**hisA – 1-(5-phosphoribosyl)-5-[(5-phosphoribosylamino)methylideneamino] imidazole-4-carboxamide isomerase, Bacillus subtilis**

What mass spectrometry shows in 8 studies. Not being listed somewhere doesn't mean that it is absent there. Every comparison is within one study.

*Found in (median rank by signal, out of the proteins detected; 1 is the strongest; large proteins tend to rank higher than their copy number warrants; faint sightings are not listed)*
• pellicle biofilm; #520 of 2500 (1 study)
• cultured cells; #400 of 1200 (3 studies, 330 to 790)
• spores and germinating cells; #530 of 1500 (1 study)
• spores; #700 of 1500 (2 studies, 660 to 740)

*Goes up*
• 3% ethanol (60 min) vs untreated [Bacillus subtilis PY79 wild-type cells]: quantified only in WT ethanol (n=3)
• 3% ethanol (60 min) vs untreated, in stressosome deletion strain [Bacillus subtilis PY79 cells with clean deletion of rsbRA-rsbS and all other stressosome components]: quantified only in Deletion ethanol (n=3)